# NUDT5 (Nudix hydrolase 5) in Bos taurus

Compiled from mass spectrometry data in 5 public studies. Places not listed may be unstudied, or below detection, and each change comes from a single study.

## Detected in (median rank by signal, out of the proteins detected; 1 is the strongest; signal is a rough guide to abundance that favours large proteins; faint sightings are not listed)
kidney [#1400 of 5200 (1 study)]
submandibular gland [#1300 of 3100 (1 study)]
blastocyst [#1200 of 2300 (1 study)]
rumen epithelium [#1700 of 3000 (1 study)]

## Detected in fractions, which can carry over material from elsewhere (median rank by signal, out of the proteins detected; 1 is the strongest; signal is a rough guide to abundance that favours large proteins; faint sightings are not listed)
endometrium, decellularized extracellular matrix [#480 of 1900 (1 study)]
oviduct, decellularized extracellular matrix [#640 of 2500 (1 study)]